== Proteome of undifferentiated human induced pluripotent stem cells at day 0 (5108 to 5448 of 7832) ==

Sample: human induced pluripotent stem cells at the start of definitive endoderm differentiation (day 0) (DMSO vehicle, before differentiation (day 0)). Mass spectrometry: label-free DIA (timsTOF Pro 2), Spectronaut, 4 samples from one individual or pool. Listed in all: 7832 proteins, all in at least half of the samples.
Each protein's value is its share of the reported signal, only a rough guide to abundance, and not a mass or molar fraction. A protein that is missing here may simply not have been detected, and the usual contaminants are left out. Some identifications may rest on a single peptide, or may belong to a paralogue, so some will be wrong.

Lysophospholipase D GDPD1 (GDPD1): 25 ppm; Serine/threonine-protein kinase LMTK2 (LMTK2): 25 ppm; Pleckstrin homology domain-containing family G member 3 (PLEKHG3): 25 ppm; Glycolipid transfer protein (GLTP): 25 ppm; Phosphatidylcholine transfer protein (PCTP): 25 ppm; Ethanolamine-phosphate cytidylyltransferase (PCYT2): 25 ppm; NAD-dependent protein deacetylase sirtuin-3, mitochondrial (SIRT3): 25 ppm; Mitochondrial antiviral-signaling protein (MAVS): 25 ppm; Peroxisomal targeting signal 1 receptor (PEX5): 25 ppm; Protein YIPF6 (YIPF6): 25 ppm; GDH/6PGL endoplasmic bifunctional protein (H6PD): 25 ppm; Chromatin assembly factor 1 subunit A (CHAF1A): 25 ppm; Glutathione-specific gamma-glutamylcyclotransferase 2 (CHAC2): 25 ppm; Zinc finger protein 24 (ZNF24): 25 ppm; Pleckstrin homology domain-containing family M member 2 (PLEKHM2): 25 ppm; Mth938 domain-containing protein (AAMDC): 25 ppm; Pyridoxal kinase (PDXK): 25 ppm; Telomeric repeat-binding factor 2 (TERF2): 25 ppm; Dehydrodolichyl diphosphate synthase complex subunit DHDDS (DHDDS): 25 ppm; C1GALT1-specific chaperone 1 (C1GALT1C1): 25 ppm; Synaptosomal-associated protein 47 (SNAP47): 25 ppm; Unconventional prefoldin RPB5 interactor 1 (URI1): 25 ppm; GPN-loop GTPase 2 (GPN2): 25 ppm; Endoplasmic reticulum-Golgi intermediate compartment protein 1 (ERGIC1): 25 ppm; GATOR2 complex protein WDR24 (WDR24): 25 ppm.
Protein MON2 homolog (MON2): 25 ppm; Ras-related protein Rab-28 (RAB28): 25 ppm; Volume-regulated anion channel subunit LRRC8A (LRRC8A): 25 ppm; AN1-type zinc finger protein 5 (ZFAND5): 25 ppm; Complex I assembly factor TIMMDC1, mitochondrial (TIMMDC1): 25 ppm; Baculoviral IAP repeat-containing protein 2 (BIRC2): 25 ppm; V-type proton ATPase subunit d 2 (ATP6V0D2): 25 ppm; Sulfhydryl oxidase 1 (QSOX1): 25 ppm; Guanidino acid hydrolase, mitochondrial (AGMAT): 25 ppm; tRNA-dihydrouridine(16/17) synthase [NAD(P)(+)]-like (DUS1L): 25 ppm; Eukaryotic translation initiation factor 4E transporter (EIF4ENIF1): 25 ppm; Intraflagellar transport protein 25 homolog (IFT25): 25 ppm; WASH complex subunit 2A (WASHC2A): 25 ppm; E3 ubiquitin-protein ligase MARCHF5 (MARCHF5): 25 ppm; Large ribosomal subunit protein uL30m (MRPL30): 25 ppm; Lys-63-specific deubiquitinase BRCC36 (BRCC3): 25 ppm; Translational activator of cytochrome c oxidase 1 (TACO1): 25 ppm; Zinc finger FYVE domain-containing protein 1 (ZFYVE1): 25 ppm; Transcription factor AP-4 (TFAP4): 25 ppm; N(6)-adenosine-methyltransferase non-catalytic subunit METTL14 (METTL14): 25 ppm; Vesicle transport protein USE1 (USE1): 25 ppm; Cilia- and flagella-associated protein 97 (CFAP97): 25 ppm; Cyclin-C (CCNC): 25 ppm; Myelin protein zero-like protein 1 (MPZL1): 25 ppm; CAP-Gly domain-containing linker protein 1 (CLIP1): 25 ppm.
Methylcytosine dioxygenase TET1 (TET1): 25 ppm; SUN domain-containing protein 1 (SUN1): 25 ppm; Transcriptional repressor p66-beta (GATAD2B): 25 ppm; Sterile alpha motif domain-containing protein 1 (SAMD1): 25 ppm; Iron-responsive element-binding protein 2 (IREB2): 25 ppm; FAS-associated death domain protein (FADD): 25 ppm; Prenylcysteine oxidase 1-like (PCYOX1L): 25 ppm; Tyrosine-protein phosphatase non-receptor type 9 (PTPN9): 25 ppm; Transcriptional repressor CTCF (CTCF): 25 ppm; Transcription factor 20 (TCF20): 25 ppm; Transforming acidic coiled-coil-containing protein 2 (TACC2): 25 ppm; C-type mannose receptor 2 (MRC2): 24 ppm; E3 ubiquitin-protein ligase HECTD3 (HECTD3): 24 ppm; Kelch repeat and BTB domain-containing protein 2 (KBTBD2): 24 ppm; Protein FAM222B (FAM222B): 24 ppm; Protein misato homolog 1 (MSTO1): 24 ppm; Succinate--CoA ligase [ADP/GDP-forming] subunit alpha, mitochondrial (SUCLG1): 24 ppm; THAP domain-containing protein 3 (THAP3): 24 ppm; Probable RNA-binding protein 19 (RBM19): 24 ppm; Rho guanine nucleotide exchange factor TIAM1 (TIAM1): 24 ppm; Plexin-B2 (PLXNB2): 24 ppm; Plastin-2 (LCP1): 24 ppm; Leucine-rich repeats and immunoglobulin-like domains protein 1 (LRIG1): 24 ppm; Claudin-12 (CLDN12): 24 ppm; Death-associated protein kinase 1 (DAPK1): 24 ppm.
Rho GTPase-activating protein 32 (ARHGAP32): 24 ppm; Zinc finger protein 768 (ZNF768): 24 ppm; Mortality factor 4-like protein 1 (MORF4L1): 24 ppm; Caspase-9 (CASP9): 24 ppm; Obscurin-like protein 1 (OBSL1): 24 ppm; Leukocyte cell-derived chemotaxin 1 (CNMD): 24 ppm; Mitochondrial import inner membrane translocase subunit Tim22 (TIMM22): 24 ppm; Ectonucleotide pyrophosphatase/phosphodiesterase family member 1 (ENPP1): 24 ppm; Sodium- and chloride-dependent creatine transporter 1 (SLC6A8): 24 ppm; Polypeptide N-acetylgalactosaminyltransferase 3 (GALNT3): 24 ppm; Eomesodermin homolog (EOMES): 24 ppm, seen in 3 of 4; D-beta-hydroxybutyrate dehydrogenase, mitochondrial (BDH1): 24 ppm; Zinc finger matrin-type protein 2 (ZMAT2): 24 ppm; Sepiapterin reductase (SPR): 24 ppm; Arginine-hydroxylase NDUFAF5, mitochondrial (NDUFAF5): 24 ppm; Spondin-1 (SPON1): 24 ppm; DnaJ homolog subfamily B member 2 (DNAJB2): 24 ppm; GDP-fucose protein O-fucosyltransferase 2 (POFUT2): 24 ppm; Spindle assembly abnormal protein 6 homolog (SASS6): 24 ppm; BTB/POZ domain-containing protein KCTD21 (KCTD21): 24 ppm; Epithelial discoidin domain-containing receptor 1 (DDR1): 24 ppm; Ras-related protein Rab-35 (RAB35): 24 ppm; Cyclin-T2 (CCNT2): 24 ppm; G protein-coupled receptor kinase 3 (GRK3): 24 ppm; Ras-related protein Rab-2B (RAB2B): 24 ppm.
Pre-B-cell leukemia transcription factor 1 (PBX1): 24 ppm; Phospholipid phosphatase 1 (PLPP1): 24 ppm; Coiled-coil domain-containing protein 28B (CCDC28B): 24 ppm; Mesoderm-specific transcript homolog protein (MEST): 24 ppm; SH3 domain-containing protein 19 (SH3D19): 24 ppm; Transmembrane protein 128 (TMEM128): 24 ppm; Nonsense-mediated mRNA decay factor SMG5 (SMG5): 24 ppm; U5 small nuclear ribonucleoprotein TSSC4 (TSSC4): 24 ppm; Pre-mRNA cleavage complex 2 protein Pcf11 (PCF11): 24 ppm; Endoplasmic reticulum mannosyl-oligosaccharide 1,2-alpha-mannosidase (MAN1B1): 24 ppm; Phenylalanine--tRNA ligase, mitochondrial (FARS2): 24 ppm; Zinc finger and BTB domain-containing protein 17 (ZBTB17): 24 ppm; Protein FAM83F (FAM83F): 24 ppm; Palmitoyltransferase ZDHHC3 (ZDHHC3): 24 ppm; Casein kinase I isoform delta (CSNK1D): 24 ppm; Sodium-coupled neutral amino acid symporter 1 (SLC38A1): 24 ppm; Fibroblast growth factor receptor 1 (FGFR1): 24 ppm; NADH dehydrogenase [ubiquinone] 1 alpha subcomplex subunit 10, mitochondrial (NDUFA10): 24 ppm; ADP-ribosylation factor-like protein 6-interacting protein 4 (ARL6IP4): 24 ppm; Na(+)/H(+) exchange regulatory cofactor NHE-RF2 (NHERF2): 24 ppm; Transcription initiation protein SPT3 homolog (SUPT3H): 24 ppm; Protein ABHD13 (ABHD13): 24 ppm; Myb/SANT-like DNA-binding domain-containing protein 2 (MSANTD2): 24 ppm; Vesicle-trafficking protein SEC22a (SEC22A): 24 ppm; Active breakpoint cluster region-related protein (ABR): 24 ppm.
Splicing regulator ARVCF (ARVCF): 24 ppm; Transcription factor SOX-13 (SOX13): 24 ppm; Protein kinase C-binding protein NELL2 (NELL2): 24 ppm; Ferrochelatase, mitochondrial (FECH): 24 ppm; Sorbin and SH3 domain-containing protein 1 (SORBS1): 24 ppm; BTB/POZ domain-containing protein KCTD3 (KCTD3): 24 ppm; Atypical kinase COQ8B, mitochondrial (COQ8B): 24 ppm; Myosin-14 (MYH14): 24 ppm; Gem-associated protein 6 (GEMIN6): 24 ppm; Disabled homolog 2-interacting protein (DAB2IP): 24 ppm; Protein disulfide-isomerase TMX3 (TMX3): 24 ppm; Protein FAM117B (FAM117B): 24 ppm; B-cell CLL/lymphoma 9-like protein (BCL9L): 24 ppm; Ganglioside-induced differentiation-associated protein 2 (GDAP2): 24 ppm; FERM domain-containing protein 8 (FRMD8): 24 ppm; Protein FAM83G (FAM83G): 24 ppm; Endothelin receptor type B (EDNRB): 24 ppm; Zinc finger and BTB domain-containing protein 44 (ZBTB44): 24 ppm; Protein unc-119 homolog A (UNC119): 24 ppm; Phagosome assembly factor 1 (PHAF1): 24 ppm; Protein cereblon (CRBN): 24 ppm; Serine/threonine-protein phosphatase 2A regulatory subunit B'' subunit alpha (PPP2R3A): 24 ppm; Transmembrane protein 245 (TMEM245): 24 ppm; Conserved oligomeric Golgi complex subunit 5 (COG5): 24 ppm; Folliculin (FLCN): 24 ppm.
NEDD4-binding protein 1 (N4BP1): 24 ppm; Kelch-like protein 13 (KLHL13): 24 ppm; GTP cyclohydrolase 1 feedback regulatory protein (GCHFR): 24 ppm; WD repeat and coiled-coil-containing protein (WDCP): 24 ppm; Metal-response element-binding transcription factor 2 (MTF2): 24 ppm; Bromodomain-containing protein 7 (BRD7): 24 ppm; Caveolin-3 (CAV3/CAV1): 24 ppm; Autophagy-related protein 9A (ATG9A): 24 ppm; Cysteine-rich PDZ-binding protein (CRIPT): 24 ppm; CDK-activating kinase assembly factor MAT1 (MNAT1): 24 ppm; Isocitrate dehydrogenase [NAD] subunit gamma, mitochondrial (IDH3G): 24 ppm; Protein YIF1B (YIF1B): 24 ppm; Amyloid beta precursor protein binding family B member 1 (APBB1): 24 ppm; Pre-mRNA-splicing factor SYF2 (SYF2): 24 ppm; Protein MEMO1 (MEMO1): 24 ppm; Coiled-coil domain-containing protein 97 (CCDC97): 24 ppm; Death-associated protein kinase 3 (DAPK3): 24 ppm; Inactive polypeptide N-acetylgalactosaminyltransferase-like protein 5 (GALNTL5): 24 ppm; Poliovirus receptor (PVR): 24 ppm; JmjC domain-containing protein 8 (JMJD8): 23 ppm; Proline-rich AKT1 substrate 1 (AKT1S1): 23 ppm; Microtubule-associated serine/threonine-protein kinase 3 (MAST3): 23 ppm; SAM and SH3 domain-containing protein 1 (SASH1): 23 ppm; Putative GTP-binding protein 6 (GTPBP6): 23 ppm; Zinc finger CCCH-type with G patch domain-containing protein (ZGPAT): 23 ppm.
Kin of IRRE-like protein 1 (KIRREL1): 23 ppm; Xylosyltransferase 2 (XYLT2): 23 ppm; Ubiquitin carboxyl-terminal hydrolase 32 (USP32): 23 ppm; Glutamine-dependent NAD(+) synthetase (NADSYN1): 23 ppm; Akirin-2 (AKIRIN2): 23 ppm; StAR-related lipid transfer protein 9 (STARD9): 23 ppm; Glutathione S-transferase A4 (GSTA4): 23 ppm; AP-4 complex subunit mu-1 (AP4M1): 23 ppm; Ras-related protein Rab-24 (RAB24): 23 ppm; G-protein-signaling modulator 1 (GPSM1): 23 ppm; Tetratricopeptide repeat protein 19, mitochondrial (TTC19): 23 ppm; Syntaxin-18 (STX18): 23 ppm; CCR4-NOT transcription complex subunit 6 (CNOT6): 23 ppm; E3 ubiquitin-protein ligase RNF181 (RNF181): 23 ppm; Protein Shroom2 (SHROOM2): 23 ppm; Polypeptide N-acetylgalactosaminyltransferase 12 (GALNT12): 23 ppm; Sec1 family domain-containing protein 2 (SCFD2): 23 ppm; Phosphorylase b kinase gamma catalytic chain, liver/testis isoform (PHKG2): 23 ppm; Arginase-1 (ARG1): 23 ppm; Bcl-2 homologous antagonist/killer (BAK1): 23 ppm; Supervillin (SVIL): 23 ppm; Vasculin (GPBP1): 23 ppm; Arylsulfatase B (ARSB): 23 ppm; Lysine-specific demethylase 5C (KDM5C): 23 ppm; Protein NOXP20 (FAM114A1): 23 ppm.
Hippocalcin-like protein 1 (HPCAL1): 23 ppm; Kinesin-like protein KIF20A (KIF20A): 23 ppm; Histone deacetylase complex subunit SAP30 (SAP30): 23 ppm; [Pyruvate dehydrogenase [acetyl-transferring]]-phosphatase 1, mitochondrial (PDP1): 23 ppm; Dual specificity mitogen-activated protein kinase kinase 3 (MAP2K3): 23 ppm; Protein Smaug homolog 2 (SAMD4B): 23 ppm; Histone-lysine N-methyltransferase NSD3 (NSD3): 23 ppm; Ankyrin repeat and SOCS box protein 3 (ASB3): 23 ppm; Transcription elongation factor, mitochondrial (TEFM): 23 ppm; Cellular retinoic acid-binding protein 2 (CRABP2): 23 ppm; Neprilysin (MME): 23 ppm; Tudor domain-containing protein 7 (TDRD7): 23 ppm; Armadillo repeat-containing X-linked protein 4 (ARMCX4): 23 ppm; Cytosolic iron-sulfur assembly component 3 (CIAO3): 23 ppm; Growth hormone-regulated TBC protein 1 (GRTP1): 23 ppm; Magnesium-dependent phosphatase 1 (MDP1): 23 ppm; Thrombospondin-1 (THBS1): 23 ppm; Ras-related protein Rab-25 (RAB25): 23 ppm; Neurobeachin (NBEA): 23 ppm; Amine oxidase [flavin-containing] A (MAOA): 23 ppm; Carbonic anhydrase 5B, mitochondrial (CA5B): 23 ppm; Serine/threonine-protein phosphatase 2A 55 kDa regulatory subunit B delta isoform (PPP2R2D): 23 ppm; Biogenesis of lysosome-related organelles complex 1 subunit 1 (BLOC1S1): 23 ppm; Protein YIPF4 (YIPF4): 23 ppm; Max-like protein X (MLX): 23 ppm.
5'-AMP-activated protein kinase catalytic subunit alpha-2 (PRKAA2): 23 ppm; ERO1-like protein beta (ERO1B): 23 ppm; Transketolase-like protein 1 (TKTL1): 23 ppm; Cysteine and histidine-rich protein 1 (CYHR1): 23 ppm; Tissue alpha-L-fucosidase (FUCA1): 23 ppm; Surfeit locus protein 6 (SURF6): 23 ppm; WD repeat domain phosphoinositide-interacting protein 4 (WDR45): 23 ppm; R3H domain-containing protein 1 (R3HDM1): 23 ppm; Ubiquitin carboxyl-terminal hydrolase 37 (USP37): 23 ppm; N-chimaerin (CHN1): 23 ppm; Leucine zipper putative tumor suppressor 1 (LZTS1): 23 ppm; TCF3 fusion partner (TFPT): 23 ppm; Nuclear factor of activated T-cells, cytoplasmic 1 (NFATC1): 23 ppm; Nuclear receptor coactivator 5 (NCOA5): 23 ppm; Peroxisomal acyl-coenzyme A oxidase 3 (ACOX3): 23 ppm; tRNA (guanosine(18)-2'-O)-methyltransferase TARBP1 (TARBP1): 23 ppm; Cadherin EGF LAG seven-pass G-type receptor 2 (CELSR2): 23 ppm; Glycerophosphocholine phosphodiesterase GPCPD1 (GPCPD1): 23 ppm; Nuclear receptor corepressor 1 (NCOR1): 23 ppm; Dynein axonemal light chain 1 (DNAL1): 23 ppm; LanC-like protein 2 (LANCL2): 23 ppm; LIM domain-containing protein ajuba (AJUBA): 23 ppm; Serine/threonine-protein kinase SMG1 (SMG1): 23 ppm; Peptidyl-prolyl cis-trans isomerase FKBP14 (FKBP14): 23 ppm; SH3 domain-binding protein 5-like (SH3BP5L): 23 ppm.
TBC1 domain family member 2B (TBC1D2B): 23 ppm; Proline and serine-rich protein 2 (PROSER2): 23 ppm; Non-histone chromosomal protein HMG-14 (HMGN1): 23 ppm; 40S small subunit processome assembly factor 1 (FSAF1): 23 ppm, seen in 3 of 4; Spatacsin (SPG11): 23 ppm; Integrator complex subunit 8 (INTS8): 23 ppm; Peptide-N(4)-(N-acetyl-beta-glucosaminyl)asparagine amidase (NGLY1): 23 ppm; Histone deacetylase complex subunit SAP130 (SAP130): 23 ppm; WW domain-binding protein 4 (WBP4): 23 ppm; Transcription initiation factor TFIID subunit 9B (TAF9B): 23 ppm; UPF0690 protein C1orf52 (C1orf52): 23 ppm; Mitochondrial ribosome-associated GTPase 1 (MTG1): 23 ppm; Remodeling and spacing factor 1 (RSF1): 23 ppm; Sigma non-opioid intracellular receptor 1 (SIGMAR1): 23 ppm; Programmed cell death protein 2 (PDCD2): 23 ppm; Thioredoxin-related transmembrane protein 4 (TMX4): 23 ppm; Calmodulin-regulated spectrin-associated protein 1 (CAMSAP1): 23 ppm; Transcription factor E2F4 (E2F4): 23 ppm; Zinc finger protein 281 (ZNF281): 23 ppm; Interferon regulatory factor 2-binding protein 1 (IRF2BP1): 23 ppm; Mitochondrial Rho GTPase 1 (RHOT1): 23 ppm; Small acidic protein (SMAP): 23 ppm; N-acetylglucosamine-1-phosphotransferase subunit gamma (GNPTG): 23 ppm; Cell division control protein 45 homolog (CDC45): 23 ppm; Charged multivesicular body protein 3 (CHMP3): 23 ppm.
M-phase inducer phosphatase 3 (CDC25C): 23 ppm; Myotubularin-related protein 9 (MTMR9): 23 ppm; Neugrin (NGRN): 23 ppm; mRNA (2'-O-methyladenosine-N(6)-)-methyltransferase (PCIF1): 23 ppm; Upstream stimulatory factor 2 (USF2): 23 ppm; PHD finger protein 14 (PHF14): 23 ppm; Probable ATP-dependent RNA helicase DDX28 (DDX28): 23 ppm; Thymosin beta-15A (TMSB15A/TMSB15B): 22 ppm; Mediator of RNA polymerase II transcription subunit 1 (MED1): 22 ppm; Transcription termination factor 4, mitochondrial (MTERF4): 22 ppm; Interferon-related developmental regulator 2 (IFRD2): 22 ppm; Small EDRK-rich factor 2 (SERF2): 22 ppm; CUE domain-containing protein 2 (CUEDC2): 22 ppm; MFS-type transporter SLC18B1 (SLC18B1): 22 ppm; Myotubularin-related protein 13 (SBF2): 22 ppm; ADP-ribose glycohydrolase MACROD1 (MACROD1): 22 ppm; Galactose-1-phosphate uridylyltransferase (GALT): 22 ppm; Signal peptidase complex catalytic subunit SEC11C (SEC11C): 22 ppm; Beclin-1 (BECN1): 22 ppm; Protein GPR107 (GPR107): 22 ppm; Choline/ethanolamine transporter FLVCR1 (FLVCR1): 22 ppm; NADH-ubiquinone oxidoreductase chain 2 (MT-ND2): 22 ppm; Mucosa-associated lymphoid tissue lymphoma translocation protein 1 (MALT1): 22 ppm; SAGA-associated factor 29 (SGF29): 22 ppm; Genetic suppressor element 1 (GSE1): 22 ppm.
Protein capicua homolog (CIC): 22 ppm; Terminal uridylyltransferase 4 (TUT4): 22 ppm; Calpain-6 (CAPN6): 22 ppm; Glutamine-rich protein 2 (QRICH2): 22 ppm; RanBP-type and C3HC4-type zinc finger-containing protein 1 (RBCK1): 22 ppm; Anaphase-promoting complex subunit 10 (ANAPC10): 22 ppm; Outer kinetochore KNL1 complex subunit KNL1 (KNL1): 22 ppm; 1,4-alpha-glucan-branching enzyme (GBE1): 22 ppm; Porphobilinogen deaminase (HMBS): 22 ppm; Evolutionarily conserved signaling intermediate in Toll pathway, mitochondrial (ECSIT): 22 ppm; N-alpha-acetyltransferase 16, NatA auxiliary subunit (NAA16): 22 ppm; RAB7A-interacting MON1-CCZ1 complex subunit 1 (RIMOC1): 22 ppm; HLA class II histocompatibility antigen, DO alpha chain (HLA-DOA): 22 ppm; Vesicle-associated membrane protein 8 (VAMP8): 22 ppm; Diacylglycerol kinase alpha (DGKA): 22 ppm; Mitochondrial basic amino acids transporter (SLC25A29): 22 ppm; Ribonuclease H2 subunit A (RNASEH2A): 22 ppm; Cytochrome c oxidase assembly factor 1 homolog (COA1): 22 ppm; Protein FAM221A (FAM221A): 22 ppm; Paired amphipathic helix protein Sin3b (SIN3B): 22 ppm; Kynurenine--oxoglutarate transaminase 1 (KYAT1): 22 ppm; Ena/VASP-like protein (EVL): 22 ppm; Nucleosome assembly protein 1-like 5 (NAP1L5): 22 ppm; Pro-cathepsin H (CTSH): 22 ppm; F-box only protein 44 (FBXO44): 22 ppm.
Activating signal cointegrator 1 complex subunit 1 (ASCC1): 22 ppm; Protein rogdi homolog (ROGDI): 22 ppm; Protein adenylyltransferase SelO, mitochondrial (SELENOO): 22 ppm; NADH-ubiquinone oxidoreductase chain 5 (MT-ND5): 22 ppm; M-phase phosphoprotein 8 (MPHOSPH8): 22 ppm; NAD-dependent protein deacetylase sirtuin-1 (SIRT1): 22 ppm; Phospholipase D2 (PLD2): 22 ppm; DNA-directed RNA polymerase II subunit RPB11-a (POLR2J): 22 ppm; 2-hydroxyacylsphingosine 1-beta-galactosyltransferase (UGT8): 22 ppm; Phosphatidylinositol 3-kinase regulatory subunit alpha (PIK3R1): 22 ppm; Tetratricopeptide repeat protein 28 (TTC28): 22 ppm; Transmembrane protein with metallophosphoesterase domain (TMPPE): 22 ppm; Golgi-associated plant pathogenesis-related protein 1 (GLIPR2): 22 ppm; CAP-Gly domain-containing linker protein 2 (CLIP2): 22 ppm; Zinc finger protein 362 (ZNF362): 22 ppm; Ras GTPase-activating-like protein IQGAP3 (IQGAP3): 22 ppm.